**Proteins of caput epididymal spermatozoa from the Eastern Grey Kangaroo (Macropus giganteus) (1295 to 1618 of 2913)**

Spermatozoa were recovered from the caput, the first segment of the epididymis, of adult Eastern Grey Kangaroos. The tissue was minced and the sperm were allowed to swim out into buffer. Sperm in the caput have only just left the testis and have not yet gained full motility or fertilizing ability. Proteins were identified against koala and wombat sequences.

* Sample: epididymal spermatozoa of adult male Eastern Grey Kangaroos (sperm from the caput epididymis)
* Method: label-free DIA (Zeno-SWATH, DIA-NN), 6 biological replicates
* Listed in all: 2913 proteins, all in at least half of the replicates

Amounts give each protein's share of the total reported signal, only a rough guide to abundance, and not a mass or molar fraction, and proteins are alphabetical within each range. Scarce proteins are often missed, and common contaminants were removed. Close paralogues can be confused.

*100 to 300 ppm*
* A0A4X2LJZ3 – Prefoldin subunit 3 from Vombatus ursinus
* AADAT – Kynurenine/alpha-aminoadipate aminotransferase, mitochondrial from Vombatus ursinus
* AP1M2 – AP-1 complex subunit mu-2 from Phascolarctos cinereus
* APEX1 – DNA repair nuclease/redox regulator APEX1 from Phascolarctos cinereus
* ARMC4 – Armadillo repeat-containing protein 4 isoform X1 from Phascolarctos cinereus
* ATP6AP1 – V-type proton ATPase subunit S1 from Phascolarctos cinereus
* CFAP161 – Cilia and flagella associated protein 161 from Vombatus ursinus
* COPE – Coatomer subunit epsilon from Vombatus ursinus
* CYBC1 – Essential for reactive oxygen species protein from Vombatus ursinus
* DDX1 – ATP-dependent RNA helicase from Phascolarctos cinereus
* DNAI1 – Dynein axonemal intermediate chain 1 from Phascolarctos cinereus
* EEF1D – Elongation factor 1-delta from Vombatus ursinus
* EFCAB6 – EF-hand calcium-binding domain-containing protein 6 from Phascolarctos cinereus
* HDAC11 – Histone deacetylase 11 from Vombatus ursinus
* HNRNPM – Heterogeneous nuclear ribonucleoprotein M from Phascolarctos cinereus
* LOC114030879 – Lysine--tRNA ligase from Vombatus ursinus
* MACROH2A2 – Core histone macro-H2A from Vombatus ursinus
* MAIP1 – Matrix AAA peptidase interacting protein 1 from Vombatus ursinus
* NAPA – Alpha-soluble NSF attachment protein from Phascolarctos cinereus
* NAPEPLD – N-acyl-phosphatidylethanolamine-hydrolyzing phospholipase D from Vombatus ursinus
* NDRG4 – Protein NDRG4 from Vombatus ursinus
* NOMO2 – Nodal modulator 2 isoform X8 from Phascolarctos cinereus
* OAT – Ornithine aminotransferase from Vombatus ursinus
* PAICS – Bifunctional phosphoribosylaminoimidazole carboxylase/phosphoribosylaminoimidazole succinocarboxamide synthetase from Vombatus ursinus
* PFN2 – Profilin from Phascolarctos cinereus
* PMPCA – Mitochondrial-processing peptidase subunit alpha from Phascolarctos cinereus
* PSMD7 – 26S proteasome non-ATPase regulatory subunit 7 from Vombatus ursinus
* UBA6 – Ubiquitin-like modifier-activating enzyme 6 from Vombatus ursinus
* VPS36 – Vacuolar protein-sorting-associated protein 36 from Vombatus ursinus
* YWHAH – 14-3-3 protein eta from Phascolarctos cinereus

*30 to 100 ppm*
* A0A4X2JSN5 – 14-3-3 domain-containing protein from Vombatus ursinus
* A0A4X2JUV8 – Fibrous sheath-interacting protein 2 C-terminal domain-containing protein from Vombatus ursinus
* A0A4X2K5U1 – Cyclic nucleotide-binding domain-containing protein from Vombatus ursinus
* A0A4X2KLB3 – EF-hand domain-containing protein from Vombatus ursinus
* A0A4X2L448 – Uncharacterized protein from Vombatus ursinus
* A0A4X2L963 – Uncharacterized protein from Vombatus ursinus
* A0A4X2LHH1 – Carnitine O-palmitoyltransferase 2, mitochondrial from Vombatus ursinus
* A0A4X2MCC4 – Tricarboxylate transport protein, mitochondrial from Vombatus ursinus
* AARS – Alanine--tRNA ligase from Phascolarctos cinereus
* ABHD14B – Putative protein-lysine deacylase ABHD14B from Phascolarctos cinereus
* ABHD16A – Phosphatidylserine lipase ABHD16A from Vombatus ursinus
* ACP1 – Low molecular weight phosphotyrosine protein phosphatase from Vombatus ursinus
* ADAM10 – Disintegrin and metalloproteinase domain-containing protein 10 from Phascolarctos cinereus
* ADD1 – Alpha-adducin from Vombatus ursinus
* ADD3 – Gamma-adducin isoform X2 from Phascolarctos cinereus
* ADSL – Adenylosuccinate lyase from Vombatus ursinus
* ADSS from Vombatus ursinus
* AIMP1 – Aminoacyl tRNA synthase complex-interacting multifunctional protein 1 isoform X2 from Phascolarctos cinereus
* AK8 – Adenylate kinase 8 from Phascolarctos cinereus
* ALCAM – CD166 antigen from Phascolarctos cinereus
* ALDH3A2 – Aldehyde dehydrogenase from Phascolarctos cinereus
* AMACR – Alpha-methylacyl-CoA racemase isoform X2 from Phascolarctos cinereus
* AMT – Aminomethyltransferase from Vombatus ursinus
* ANKEF1 – Ankyrin repeat and EF-hand domain containing 1 from Vombatus ursinus
* ANP32E – Acidic leucine-rich nuclear phosphoprotein 32 family member from Phascolarctos cinereus
* AP1G1 – AP-1 complex subunit gamma from Vombatus ursinus
* AP2A2 – AP-2 complex subunit alpha from Phascolarctos cinereus
* ARFIP1 – ARF interacting protein 1 from Vombatus ursinus
* ARHGAP1 – Rho GTPase activating protein 1 from Vombatus ursinus
* ARMC3 – Armadillo repeat-containing protein 3 isoform X1 from Phascolarctos cinereus
* ARMH3 – Armadillo like helical domain containing 3 from Vombatus ursinus
* ARPC1A – Actin-related protein 2/3 complex subunit from Vombatus ursinus
* ASNA1 – Guided entry of tail-anchored proteins factor 3, ATPase from Vombatus ursinus
* ATAD1 – Outer mitochondrial transmembrane helix translocase from Vombatus ursinus
* ATP13A1 – Endoplasmic reticulum transmembrane helix translocase from Phascolarctos cinereus
* ATP2B1 – Calcium-transporting ATPase from Vombatus ursinus
* ATP6V1C1 – V-type proton ATPase subunit C from Vombatus ursinus
* ATP6V1D – V-type proton ATPase subunit D from Vombatus ursinus
* ATP6V1F – V-type proton ATPase subunit F from Vombatus ursinus
* ATP8A2 – Phospholipid-transporting ATPase from Phascolarctos cinereus
* BANF2 – Barrier-to-autointegration factor-like protein from Vombatus ursinus
* BRI3BP – BRI3 binding protein from Vombatus ursinus
* BSPRY – B-box and SPRY domain containing from Vombatus ursinus
* BTBD16 – BTB/POZ domain-containing protein 16 from Phascolarctos cinereus
* BZW1 – Basic leucine zipper and W2 domain-containing protein 1 isoform X2 from Phascolarctos cinereus
* CAMK2G – calcium/calmodulin-dependent protein kinase from Phascolarctos cinereus
* CAPN1 – Calpain-1 catalytic subunit from Phascolarctos cinereus
* CAPN2 – Calpain-2 catalytic subunit from Phascolarctos cinereus
* CAT – Catalase from Phascolarctos cinereus
* CCDC63 – Coiled-coil domain-containing protein 63 isoform X1 from Phascolarctos cinereus
* CCN3 – CCN family member 3 from Vombatus ursinus
* CD34 – Hematopoietic progenitor cell antigen CD34 isoform X1 from Phascolarctos cinereus
* CDIPT – CDP-diacylglycerol--inositol 3-phosphatidyltransferase from Vombatus ursinus
* CFAP210 – Cilia and flagella associated protein 210 from Vombatus ursinus
* CFAP45 – Cilia- and flagella-associated protein 45 from Phascolarctos cinereus
* CFAP53 – Cilia- and flagella-associated protein 53 from Vombatus ursinus
* CFAP58 – Cilia- and flagella-associated protein 58 isoform X1 from Phascolarctos cinereus
* CHMP2A – Charged multivesicular body protein 2A from Vombatus ursinus
* CHMP3 – Charged multivesicular body protein 3 from Vombatus ursinus
* CHMP4B – Charged multivesicular body protein 4B from Vombatus ursinus
* CLEC16A – Protein CLEC16A isoform X1 from Phascolarctos cinereus
* COG3 – Conserved oligomeric Golgi complex subunit 3 from Phascolarctos cinereus
* COL6A3 – Collagen alpha-3(VI) chain from Phascolarctos cinereus
* COPS6 – COP9 signalosome complex subunit 6 from Vombatus ursinus
* CORO1B – Coronin from Vombatus ursinus
* COX6B1 – Cytochrome c oxidase subunit from Vombatus ursinus
* CRYL1 – L-gulonate 3-dehydrogenase from Phascolarctos cinereus
* CSAD – Cysteine sulfinic acid decarboxylase isoform X1 from Phascolarctos cinereus
* CSNK2A2 – Casein kinase II subunit alpha from Vombatus ursinus
* CTH – Cystathionine gamma-lyase from Phascolarctos cinereus
* DARS1 – Aspartate--tRNA ligase, cytoplasmic from Vombatus ursinus
* DCTN2 – Dynactin subunit 2 from Vombatus ursinus
* DCTN5 – Dynactin subunit 5 from Vombatus ursinus
* DDAH2 – DDAH family member 2, ADMA-independent from Vombatus ursinus
* DDX5 – Probable ATP-dependent RNA helicase DDX5 from Phascolarctos cinereus
* DDX6 – Probable ATP-dependent RNA helicase DDX6 from Vombatus ursinus
* DHX15 – ATP-dependent RNA helicase DHX15 from Vombatus ursinus
* DHX9 – ATP-dependent RNA helicase A from Phascolarctos cinereus
* DNAH1 – Dynein axonemal heavy chain 1 from Phascolarctos cinereus
* DNAH10 – Dynein axonemal heavy chain 10 from Vombatus ursinus
* DNAI2 – Dynein axonemal intermediate chain 2 from Phascolarctos cinereus
* DNAJA3 – DnaJ homolog subfamily A member 3, mitochondrial from Vombatus ursinus
* DNAJB4 – DnaJ heat shock protein family (Hsp40) member B4 from Vombatus ursinus
* DNAJC11 – DnaJ homolog subfamily C member 11 from Vombatus ursinus
* DNAJC13 – DnaJ heat shock protein family (Hsp40) member C13 from Vombatus ursinus
* DNAJC19 – Mitochondrial import inner membrane translocase subunit TIM14 from Phascolarctos cinereus
* DNAL1 – Dynein axonemal light chain 1 from Vombatus ursinus
* DNM2 – Dynamin-2 from Phascolarctos cinereus
* DNPEP – Aspartyl aminopeptidase from Vombatus ursinus
* DPP4 – Dipeptidyl peptidase 4 from Vombatus ursinus
* DUSP3 – Dual specificity protein phosphatase from Phascolarctos cinereus
* DYNLT1 – Dynein light chain Tctex-type 1 from Phascolarctos cinereus
* EFHC1 – EF-hand domain-containing protein 1 from Phascolarctos cinereus
* EFR3A – Protein EFR3 homolog A from Vombatus ursinus
* EIF3A – Eukaryotic translation initiation factor 3 subunit A from Vombatus ursinus
* EIF3K – Eukaryotic translation initiation factor 3 subunit K from Vombatus ursinus
* EIF3M – Eukaryotic translation initiation factor 3 subunit M from Vombatus ursinus
* ELP1 – Elongator complex protein 1 from Phascolarctos cinereus
* ENDOD1 – Endonuclease domain-containing 1 protein from Phascolarctos cinereus
* EPB42 – Protein 4.2 from Vombatus ursinus
* ETF1 – Eukaryotic peptide chain release factor subunit 1 from Vombatus ursinus
* EXOC2 – Exocyst complex component 2 from Vombatus ursinus
* FAF1 – FAS-associated factor 1 from Vombatus ursinus
* FAM78A – Family with sequence similarity 78 member A from Vombatus ursinus
* FBXO22 – F-box protein 22 from Vombatus ursinus
* FERMT1 – FERM domain containing kindlin 1 from Vombatus ursinus
* FLOT1 – Flotillin from Vombatus ursinus
* FUS – RNA-binding protein FUS from Vombatus ursinus
* GAA – Lysosomal alpha-glucosidase from Vombatus ursinus
* GALK2 – N-acetylgalactosamine kinase from Vombatus ursinus
* GARS – Glycine--tRNA ligase from Phascolarctos cinereus
* GATM – Glycine amidinotransferase from Vombatus ursinus
* GFPT1 – Glutamine--fructose-6-phosphate aminotransferase [isomerizing] 1 from Vombatus ursinus
* GLS2 – glutaminase from Vombatus ursinus
* GMDS – GDP-mannose 4,6 dehydratase from Vombatus ursinus
* GNAQ – Guanine nucleotide-binding protein subunit alpha from Phascolarctos cinereus
* GOPC – Golgi-associated PDZ and coiled-coil motif-containing protein from Vombatus ursinus
* GPAA1 – GPI-anchor transamidase component GPAA1 from Vombatus ursinus
* GSK3A – [tau protein] kinase from Vombatus ursinus
* GSK3B – Glycogen synthase kinase-3 beta from Phascolarctos cinereus
* GUSB – Beta-glucuronidase from Vombatus ursinus
* HACD2 – Very-long-chain (3R)-3-hydroxyacyl-CoA dehydratase from Phascolarctos cinereus
* HDHD2 – Haloacid dehalogenase-like hydrolase domain-containing protein 2 from Vombatus ursinus
* HDHD3 – Haloacid dehalogenase-like hydrolase domain-containing protein 3 from Vombatus ursinus
* HK2 – Hexokinase-2 from Vombatus ursinus
* HMGB4 – High mobility group protein B4 from Phascolarctos cinereus
* HP1BP3 – Heterochromatin protein 1-binding protein 3 from Phascolarctos cinereus
* HSD17B4 – Peroxisomal multifunctional enzyme type 2 from Phascolarctos cinereus
* IBA57 – Iron-sulfur cluster assembly factor IBA57, mitochondrial from Phascolarctos cinereus
* IER3IP1 – Immediate early response 3-interacting protein 1 from Vombatus ursinus
* IMPA2 – Inositol-1-monophosphatase from Phascolarctos cinereus
* ISOC1 – Isochorismatase domain-containing protein 1 from Vombatus ursinus
* ITM2A – Integral membrane protein 2 from Vombatus ursinus
* LCP1 – Plastin-2 from Phascolarctos cinereus
* LMNB1 – Lamin-B1 from Vombatus ursinus
* LOC110193055 – Fibronectin type-III domain-containing protein 3A-like from Phascolarctos cinereus
* LOC110197003 – Dimethylaniline monooxygenase [N-oxide-forming] from Phascolarctos cinereus
* LOC110199822 – cAMP-dependent protein kinase catalytic subunit alpha from Phascolarctos cinereus
* LOC110200363 – 5'-nucleotidase domain-containing protein 2-like from Phascolarctos cinereus
* LOC110200806 – LOW QUALITY PROTEIN: ATPase family AAA domain-containing protein 3-like from Phascolarctos cinereus
* LOC110201591 – Rap1 GTPase-GDP dissociation stimulator 1-like isoform X1 from Phascolarctos cinereus
* LOC110202023 – Cytochrome c oxidase subunit 7A1, mitochondrial from Phascolarctos cinereus
* LOC110205873 – Uridylate-specific endoribonuclease from Phascolarctos cinereus
* LOC110210450 – Carboxylic ester hydrolase from Phascolarctos cinereus
* LOC110216880 – Disintegrin and metalloproteinase domain-containing protein 30-like from Phascolarctos cinereus
* LOC110221072 – NADH-cytochrome b5 reductase from Phascolarctos cinereus
* LOC110221646 – ATP-binding cassette sub-family A member 3-like isoform X1 from Phascolarctos cinereus
* LOC114028504 – ER membrane protein complex subunit 1 from Vombatus ursinus
* LOC114029996 – peptidylprolyl isomerase from Vombatus ursinus
* LOC114031167 – non-specific serine/threonine protein kinase from Vombatus ursinus
* LOC114031413 – Peptide chain release factor 1-like, mitochondrial from Vombatus ursinus
* LOC114042642 – Cytochrome c oxidase subunit 5A, mitochondrial from Vombatus ursinus
* LOC114044880 – Syntaxin-12 from Vombatus ursinus
* LOC114045115 – Cytochrome c oxidase subunit 7A2-like, mitochondrial from Vombatus ursinus
* LOC114049732 – RAB3 GTPase activating non-catalytic protein subunit 2 from Vombatus ursinus
* LOC114050013 – 3'(2'),5'-bisphosphate nucleotidase 1 from Vombatus ursinus
* LOC114052384 – medium-chain acyl-CoA ligase from Vombatus ursinus
* LOC114052413 – Ketimine reductase mu-crystallin from Vombatus ursinus
* LOC114053886 – Vitellogenin domain-containing protein from Vombatus ursinus
* LOC114054217 – V-type proton ATPase subunit H from Vombatus ursinus
* LRRC23 – Leucine-rich repeat-containing protein 23 from Phascolarctos cinereus
* LSM7 – U6 snRNA-associated Sm-like protein LSm7 from Phascolarctos cinereus
* MAPRE1 – Microtubule-associated protein RP/EB family member 1 from Vombatus ursinus
* MATR3 – Matrin-3 from Vombatus ursinus
* MBOAT7 – Leukocyte receptor cluster member 4 from Vombatus ursinus
* MCCC1 – Methylcrotonoyl-CoA carboxylase subunit alpha, mitochondrial from Phascolarctos cinereus
* MCCC2 – Methylcrotonoyl-CoA carboxylase beta chain, mitochondrial from Phascolarctos cinereus
* MLF1 – Myeloid leukemia factor 1 isoform X3 from Phascolarctos cinereus
* MROH1 – Maestro heat-like repeat-containing protein family member 1 isoform X1 from Phascolarctos cinereus
* MRPS22 – Mitochondrial ribosomal protein S22 from Vombatus ursinus
* MTHFD2 – Bifunctional methylenetetrahydrofolate dehydrogenase/cyclohydrolase, mitochondrial from Phascolarctos cinereus
* MVP – Major vault protein from Phascolarctos cinereus
* MYADM – Myeloid-associated differentiation marker from Phascolarctos cinereus
* MYH10 – Myosin-10 from Vombatus ursinus
* NACA – Nascent polypeptide-associated complex subunit alpha from Phascolarctos cinereus
* NCLN – Nicalin from Vombatus ursinus
* NDUFA12 – NADH dehydrogenase [ubiquinone] 1 alpha subcomplex subunit 12 from Phascolarctos cinereus
* NME7 – Nucleoside diphosphate kinase homolog 7 from Vombatus ursinus
* NONO – Non-POU domain-containing octamer-binding protein from Vombatus ursinus
* NPLOC4 – Nuclear protein localization protein 4 homolog from Vombatus ursinus
* NPTN – Neuroplastin from Vombatus ursinus
* NSFL1C – NSFL1 cofactor p47 from Phascolarctos cinereus
* NSUN3 – NOP2/Sun RNA methyltransferase 3 from Vombatus ursinus
* NT5E – 5'-nucleotidase from Phascolarctos cinereus
* NUDT2 – Bis(5'-nucleosyl)-tetraphosphatase [asymmetrical] from Phascolarctos cinereus
* NUP107 – Nuclear pore complex protein from Phascolarctos cinereus
* NUP155 – Nuclear pore complex protein Nup155 from Vombatus ursinus
* NUP93 – Nuclear pore complex protein Nup93 from Phascolarctos cinereus
* OCIAD1 – OCIA domain-containing protein 1 from Vombatus ursinus
* OLA1 – Obg-like ATPase 1 from Vombatus ursinus
* PACSIN2 – Protein kinase C and casein kinase substrate in neurons 2 from Vombatus ursinus
* PCYT1A – choline-phosphate cytidylyltransferase from Phascolarctos cinereus
* PDP1 – [Pyruvate dehydrogenase [acetyl-transferring]]-phosphatase 1, mitochondrial from Vombatus ursinus
* PEBP4 – Phosphatidylethanolamine binding protein 4 from Vombatus ursinus
* PEX6 – Peroxisomal ATPase PEX6 from Vombatus ursinus
* PFDN1 – Prefoldin subunit 1 from Phascolarctos cinereus
* PGM2L1 – Phosphoglucomutase 2 like 1 from Vombatus ursinus
* PI4KA – Phosphatidylinositol 4-kinase alpha from Phascolarctos cinereus
* PICALM – Phosphatidylinositol-binding clathrin assembly protein from Vombatus ursinus
* PIN1 – Peptidyl-prolyl cis-trans isomerase from Vombatus ursinus
* PLAA – Phospholipase A-2-activating protein from Phascolarctos cinereus
* PLD3 – 5'-3' exonuclease PLD3 from Phascolarctos cinereus
* PLS3 – Plastin-3 from Vombatus ursinus
* PMM2 – Phosphomannomutase from Vombatus ursinus
* POFUT2 – GDP-fucose protein O-fucosyltransferase 2 from Phascolarctos cinereus
* POGLUT1 – Protein O-glucosyltransferase 1 isoform X1 from Phascolarctos cinereus
* PPME1 – Protein phosphatase methylesterase 1 from Vombatus ursinus
* PPP2R5C – Serine/threonine-protein phosphatase 2A 56 kDa regulatory subunit from Vombatus ursinus
* PRKRA – Interferon-inducible double-stranded RNA-dependent protein kinase activator A from Phascolarctos cinereus
* PRPF8 – Pre-mRNA-processing-splicing factor 8 from Vombatus ursinus
* PRPSAP1 – Phosphoribosyl pyrophosphate synthetase associated protein 1 from Vombatus ursinus
* PSMB6 – Proteasome subunit beta from Phascolarctos cinereus
* PSMD9 – 26S proteasome non-ATPase regulatory subunit 9 from Phascolarctos cinereus
* PSME3 – Proteasome activator complex subunit 3 from Vombatus ursinus
* PTGR2 – Prostaglandin reductase 2 from Vombatus ursinus
* PTPMT1 – Phosphatidylglycerophosphatase and protein-tyrosine phosphatase 1 from Phascolarctos cinereus
* PTPN6 – protein-tyrosine-phosphatase from Vombatus ursinus
* PUDP – Pseudouridine-5'-phosphatase from Vombatus ursinus
* QARS1 – Glutamine--tRNA ligase from Vombatus ursinus
* RAB3A – small monomeric GTPase from Phascolarctos cinereus
* RAB8A – small monomeric GTPase from Phascolarctos cinereus
* RAD50 – DNA repair protein RAD50 from Vombatus ursinus
* RANBP1 – Ran-specific GTPase-activating protein from Phascolarctos cinereus
* RANGAP1 – Ran GTPase-activating protein 1 from Phascolarctos cinereus
* RDH14 – Retinol dehydrogenase 14 from Vombatus ursinus
* RMDN1 – Regulator of microtubule dynamics protein 1 from Vombatus ursinus
* RNMT – mRNA cap guanine-N(7) methyltransferase from Phascolarctos cinereus
* RPL32 – 60S ribosomal protein L32 from Phascolarctos cinereus
* RPL37A – Large ribosomal subunit protein eL43 from Vombatus ursinus
* RPS10 – 40S ribosomal protein S10 from Phascolarctos cinereus
* RPS24 – 40S ribosomal protein S24 from Phascolarctos cinereus
* RRAGB – Ras-related GTP-binding protein from Vombatus ursinus
* RSPH9 – Radial spoke head protein 9 homolog from Vombatus ursinus
* SARS – Serine--tRNA ligase, cytoplasmic from Phascolarctos cinereus
* SAXO1 – Stabilizer of axonemal microtubules 1 from Phascolarctos cinereus
* SCAMP1 – Secretory carrier-associated membrane protein from Phascolarctos cinereus
* SCPEP1 – Carboxypeptidase from Phascolarctos cinereus
* SDR39U1 – Short chain dehydrogenase/reductase family 39U member 1 from Vombatus ursinus
* SEC11A – Signal peptidase complex catalytic subunit SEC11 from Vombatus ursinus
* SEC24C – SEC24 homolog C, COPII coat complex component from Vombatus ursinus
* SEC24D – Protein transport protein Sec24D from Phascolarctos cinereus
* SEC61B – Protein transport protein Sec61 subunit beta from Phascolarctos cinereus
* SEC63 – Translocation protein SEC63 homolog from Phascolarctos cinereus
* SEL1L2 – Protein sel-1 homolog 2 from Phascolarctos cinereus
* SELENBP1 – Methanethiol oxidase from Phascolarctos cinereus
* SELENOI – Ethanolaminephosphotransferase 1 from Vombatus ursinus
* SEPSECS – O-phosphoseryl-tRNA(Sec) selenium transferase from Vombatus ursinus
* SERPINF2 – Serpin family F member 2 from Vombatus ursinus
* SERPINH1 – Serpin H1 from Vombatus ursinus
* SF3B1 – Splicing factor 3B subunit 1 from Vombatus ursinus
* SF3B3 – Splicing factor 3B subunit 3 from Vombatus ursinus
* SIRT5 – NAD-dependent protein deacylase sirtuin-5, mitochondrial from Vombatus ursinus
* SLC25A18 – Mitochondrial glutamate carrier 2 from Phascolarctos cinereus
* SLC25A35 – Solute carrier family 25 member 35 from Vombatus ursinus
* SLC3A2 – Solute carrier family 3 member 2 from Vombatus ursinus
* SMC3 – Structural maintenance of chromosomes protein from Vombatus ursinus
* SMPDL3A – Acid sphingomyelinase-like phosphodiesterase from Phascolarctos cinereus
* SNRPA1 – Small nuclear ribonucleoprotein polypeptide A' from Vombatus ursinus
* SNRPD3 – Small nuclear ribonucleoprotein Sm D3 from Vombatus ursinus
* SPG7 – Mitochondrial inner membrane m-AAA protease component paraplegin from Vombatus ursinus
* SRP54 – Signal recognition particle 54 kDa protein from Vombatus ursinus
* SRSF3 – Serine/arginine-rich splicing factor 3 from Vombatus ursinus
* SRSF7 – Serine/arginine-rich splicing factor 7 from Phascolarctos cinereus
* STXBP2 – Syntaxin-binding protein 2 isoform X4 from Phascolarctos cinereus
* SUGT1 – SGT1 homolog, MIS12 kinetochore complex assembly cochaperone from Vombatus ursinus
* SYNCRIP – Synaptotagmin binding cytoplasmic RNA interacting protein from Vombatus ursinus
* TBCA – Tubulin-specific chaperone A from Phascolarctos cinereus
* TCP11 – T-complex protein 11 homolog isoform X1 from Phascolarctos cinereus
* THEM6 – Protein THEM6 from Phascolarctos cinereus
* THY1 – Thy-1 membrane glycoprotein from Vombatus ursinus
* TNXB – Tenascin-X isoform X1 from Phascolarctos cinereus
* TPM4 – Tropomyosin alpha-4 chain isoform X2 from Phascolarctos cinereus
* TRAPPC3 – Trafficking protein particle complex subunit from Phascolarctos cinereus
* TSFM – Elongation factor Ts, mitochondrial from Vombatus ursinus
* TTC25 – Outer dynein arm-docking complex subunit 4 from Phascolarctos cinereus
* TUSC3 – Tumor suppressor candidate 3 from Vombatus ursinus
* TXNRD2 – thioredoxin-disulfide reductase (NADPH) from Phascolarctos cinereus
* UBA3 – NEDD8-activating enzyme E1 catalytic subunit from Phascolarctos cinereus
* UBE2K – Ubiquitin-conjugating enzyme E2 K from Vombatus ursinus
* UBE2L3 – E2 ubiquitin-conjugating enzyme from Phascolarctos cinereus
* UBR5 – E3 ubiquitin-protein ligase UBR5 from Vombatus ursinus
* UCHL5 – Ubiquitin carboxyl-terminal hydrolase from Vombatus ursinus
* UFD1 – Ubiquitin recognition factor in ER-associated degradation protein 1 from Vombatus ursinus
* UGP2 – UTP--glucose-1-phosphate uridylyltransferase from Vombatus ursinus
* USP40 – LOW QUALITY PROTEIN: ubiquitin carboxyl-terminal hydrolase 40 from Phascolarctos cinereus
* UXS1 – UDP-glucuronic acid decarboxylase 1 from Phascolarctos cinereus
* VKORC1L1 – vitamin-K-epoxide reductase (warfarin-sensitive) from Vombatus ursinus
* VPS29 – Vacuolar protein sorting-associated protein 29 from Vombatus ursinus
* VTN – Vitronectin from Phascolarctos cinereus
* VWA8 – von Willebrand factor A domain-containing protein 8 from Phascolarctos cinereus
* ZC2HC1B – Zinc finger C2HC domain-containing protein 1B isoform X2 from Phascolarctos cinereus
* ZMPSTE24 – CAAX prenyl protease from Vombatus ursinus
* ZNRD2 – Zinc ribbon domain containing 2 from Vombatus ursinus
* ZPR1 – Zinc finger protein ZPR1 from Vombatus ursinus